# SM 45:1;O3

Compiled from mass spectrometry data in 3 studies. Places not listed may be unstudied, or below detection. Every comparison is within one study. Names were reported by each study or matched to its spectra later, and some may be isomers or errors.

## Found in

- whole body (Haemonchus contortus)	1 study
- blood plasma (Homo sapiens)	1 study
- brain (Mus musculus)	1 study
- ear skin (Mus musculus)	1 study
- kidney (Mus musculus)	1 study
- liver (Mus musculus)	1 study
- small intestine (Mus musculus)	1 study